== PCR2, Protein PLANT CADMIUM RESISTANCE 2 in Arabidopsis thaliana [Q9LQU4] ==

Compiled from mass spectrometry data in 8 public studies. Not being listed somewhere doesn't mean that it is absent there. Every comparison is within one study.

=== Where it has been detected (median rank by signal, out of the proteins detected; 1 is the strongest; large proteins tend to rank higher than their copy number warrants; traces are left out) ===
root; #1300 of 4500 (5 studies, 470 to 4400)

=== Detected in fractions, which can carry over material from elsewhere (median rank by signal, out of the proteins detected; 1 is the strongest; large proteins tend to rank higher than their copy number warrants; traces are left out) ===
root, plasma membrane; #280 of 4800 (1 study)

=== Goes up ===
leaves of 28-day-old Arabidopsis thaliana plants | pNHP1 line vs wild type | quantified only in pNHP1 (n=3)
leaves of 28-day-old Arabidopsis thaliana plants | pNHP2 line vs wild type | quantified only in pNHP2 (n=3)
Arabidopsis thaliana Col-0 plants | nitrogen starvation vs control with nitrogen | 1.9x (n=4)
Arabidopsis thaliana plants | nitrogen starvation vs control with nitrogen, in atg5 knockout | 4.3x (n=4)
Arabidopsis thaliana plants | nitrogen starvation vs control with nitrogen, in atg7 knockout | 2.9x (n=4)
Arabidopsis thaliana plants | nitrogen starvation vs control with nitrogen, in atg8 nine-gene mutant | 4x (n=4)

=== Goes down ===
roots of Arabidopsis thaliana seedlings | G. diazotrophicus PAL5 volatiles (21 days) vs no volatiles | 1.5x (n=3)